## PADG_04866 (S10_plectin domain-containing protein) in Paracoccidioides brasiliensis

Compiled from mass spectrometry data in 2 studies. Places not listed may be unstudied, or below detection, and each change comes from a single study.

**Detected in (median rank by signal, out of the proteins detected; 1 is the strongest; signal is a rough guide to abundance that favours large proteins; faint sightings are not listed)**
  yeast cells — #280 of 1200 (1 study)
  cultured cells — #350 of 1800 (1 study)

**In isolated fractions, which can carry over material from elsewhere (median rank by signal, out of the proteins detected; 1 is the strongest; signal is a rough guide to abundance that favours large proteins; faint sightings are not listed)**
  cultured cells, extracellular vesicles — #170 of 660 (1 study)